B7Z3K9, Fructose-bisphosphate aldolase in Homo sapiens

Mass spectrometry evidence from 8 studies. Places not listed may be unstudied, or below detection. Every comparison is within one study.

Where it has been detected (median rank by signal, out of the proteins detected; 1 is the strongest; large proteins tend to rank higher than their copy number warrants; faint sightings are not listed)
* hTERT-BJ-5ta fibroblasts  #170 of 2300 (1 study)
* T2 cells  #620 of 4700 (1 study)
* coronary artery smooth muscle cells  #750 of 3600 (2 studies, 640 to 860)
* mitral valve  #470 of 780 (1 study)
* liver microtissues  #820 of 1300 (1 study)
* craniopharyngioma  #1700 of 5300 (1 study)

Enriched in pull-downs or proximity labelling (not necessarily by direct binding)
* TLR7 probe vs IgG control — streptavidin pull-downs of cell-surface proximity-labelled human MEL562 melanoma cells — quantified only in TLR7 probe (n=3)